**Mlec, Malectin, Mesocricetus auratus**

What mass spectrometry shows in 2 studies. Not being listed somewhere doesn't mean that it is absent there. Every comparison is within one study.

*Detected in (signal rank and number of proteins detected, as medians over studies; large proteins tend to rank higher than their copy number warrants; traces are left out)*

BHK-21 cells; #590 of 7000 (1 study)
inferior colliculus; #2700 of 5000 (1 study)

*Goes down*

4 °C cold exposure vs 37 °C [hamster BHK-21 fibroblast cells]: 1.5× (n=4)